NCU03952 (U3 small nucleolar ribonucleoprotein Mpp10), Neurospora crassa [Q7RZB5]

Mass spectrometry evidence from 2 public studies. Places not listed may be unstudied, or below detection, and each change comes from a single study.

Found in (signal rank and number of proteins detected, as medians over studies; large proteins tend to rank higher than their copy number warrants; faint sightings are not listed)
• cultured cells; rank 1800 of 2800 (1 study)
• conidia; rank 2100 of 3600 (1 study)
• mycelium; rank 2400 of 3600 (1 study)